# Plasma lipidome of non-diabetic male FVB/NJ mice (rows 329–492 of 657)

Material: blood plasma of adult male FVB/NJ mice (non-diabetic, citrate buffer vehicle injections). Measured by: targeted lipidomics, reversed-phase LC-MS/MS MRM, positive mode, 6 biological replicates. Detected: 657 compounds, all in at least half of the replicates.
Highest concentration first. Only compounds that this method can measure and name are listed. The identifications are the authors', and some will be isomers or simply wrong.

• PC 31:0
• PC 42:6
• TG O-36:2_18:2
• PC 42:5
• PE 16:0_20:3
• PC 14:0_22:6
• TG 54:0
• LPC 14:0
• PC 39:5
• PC 42:8
• LPI 18:1
• PE P-16:0/18:1
• LPC 22:1
• CE 16:2
• PC O-16:0_20:3
• PE 18:0_22:5
• CE 20:0
• TG O-32:0_18:2
• PE O-34:1
• DG 18:0_22:6
• PE P-18:0/22:5
• HexCer 18:1;O2/16:0
• SM 43:2;O2
• PC O-40:5
• PE P-18:0/18:1
• PC O-36:5
• PC P-18:0/18:2
• TG 20:5_32:0
• CE 24:6
• SM 43:1;O2
• DG 16:0_22:5
• PE O-18:1_22:6
• DG 14:0_18:2
• PC 42:9
• PE P-17:0/22:6
• LPC 22:4
• Cer 18:1;O2/23:0
• LPI 18:0
• PE 17:0_20:4
• PG 34:1
• PG 36:2
• PC O-32:2
• PE P-18:1/18:1
• SM 37:1;O2
• SM 41:0;O2
• PC P-36:3
• PE 17:0_18:2
• TG 18:0_36:0
• PC O-42:5
• PI 16:0;Me_18:1 or PI 17:0_18:1
• PE P-15:0/22:6
• LPC 19:1
• PE P-20:1/22:6
• CE 22:1
• TG O-35:1_15:0
• LPC P-16:0
• PC P-20:0/20:4
• SM 18:1;O2/17:0 or SM 17:1;O2/18:0
• PC O-34:4
• PE O-16:0/20:3
• HexCer 18:1;O2/20:0
• HexCer 18:2;O2/22:0
• dxCA 24:1;O4
• PE P-18:0/22:4
• SM 41:1;O2
• Cer 18:1;O2/16:0
• PE P-16:0/22:4
• PC O-36:0
• PS 38:4
• PC 42:2
• SM 18:2;O2/18:1
• PE O-18:1_18:2
• SM 40:4;O2
• LPE P-18:0
• PC P-18:0/22:5
• PC 44:12
• PC 42:3
• PE P-20:0/18:1
• PE 17:0_22:6
• PC O-42:4
• PS 40:6
• PE 34:3
• PC P-16:0/16:1
• CE 24:5
• SPBP 18:0;O2
• SM 37:2;O2
• CAR 18:1
• PI 39:6
• TG 17:1_36:1
• PE O-16:0/22:4
• PE P-18:0/20:3
• PE 16:1_20:4
• LPC O-22:0
• CAR 16:0
• LPE P-16:0
• PC P-18:1/18:1
• LPC O-22:1
• PE P-17:0/20:4
• GM3 18:1;O2/24:1
• Cer 18:0;O2/22:0
• PC O-42:6
• SPBP 18:2;O2
• PE 16:0_20:5
• PE P-20:1/20:4
• GM3 18:1;O2/22:0
• PI 16:0_16:1
• Cer 18:2;O2/24:0
• PE P-18:1/22:5
• PIP 38:4
• PC O-42:7
• LPC P-18:0
• PE 20:0_20:4
• Cer 18:2;O2/22:0
• HexCer 18:2;O2/24:0
• PG 36:1
• PC P-16:0/20:5
• DG 14:0_16:0
• PC O-44:7
• PI 37:6
• PE P-18:0/20:5
• PC 28:0
• SM 18:2;O2/17:0
• PE P-16:0/20:5
• PC 44:4
• Cer 18:0;O2/24:0
• PC 31:1
• PC P-17:0/20:4
• PC 42:4
• CE 22:0
• Cer 18:2;O2/24:1
• PC 44:5
• Cer 18:0;O2/16:0
• Cer 18:0;O2/24:1
• PC P-18:1/22:6
• PI 34:0
• SM 44:2;O2
• LPC O-24:1
• PE P-18:0/18:3
• SM 18:2;O2/14:0
• PE O-36:5
• PE 17:0_18:1
• PE P-16:0/20:3
• PI 16:0/16:0
• PC 36:6
• Hex2Cer 18:1;O2/16:0
• LPC O-24:0
• Cer 18:1;O2/20:0
• PE 18:0_22:4
• SM 44:3;O2
• PE P-18:1/22:4
• PC P-35:2
• PC P-44:5
• CAR 18:0
• Cer 17:1;O2/22:0
• PA 36:2
• PS 36:2
• CAR 14:1
• CE 24:4
• Hex2Cer 18:2;O2/16:0
• LPC O-20:1
• CE 24:1
• PE 16:0_16:1
• CAR 16:1
• PE P-15:0/20:4